timm22 Mitochondrial import inner membrane translocase subunit TIM22 in Danio rerio

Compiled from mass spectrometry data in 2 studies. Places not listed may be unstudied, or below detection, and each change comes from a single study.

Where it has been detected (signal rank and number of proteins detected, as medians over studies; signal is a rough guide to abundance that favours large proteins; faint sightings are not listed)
- PAC2 cells  #3600 of 6400 (1 study)
- embryo  #4600 of 7700 (1 study)

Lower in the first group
- day 18 (early stationary phase) vs day 7 (mid-exponential phase) [zebrafish PAC2 embryonic cell line cultured cells]: 1.6× (n=3)